tRNA pseudouridine synthase 1 (NCU07528), Neurospora crassa [U9W3P8]

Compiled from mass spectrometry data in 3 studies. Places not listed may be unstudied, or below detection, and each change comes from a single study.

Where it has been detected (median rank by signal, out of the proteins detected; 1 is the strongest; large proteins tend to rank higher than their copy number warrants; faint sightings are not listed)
* cultured cells | #1500 of 3200 (2 studies, 1300 to 1700)
* mycelium | #1700 of 3600 (1 study)
* conidia | #2200 of 3600 (1 study)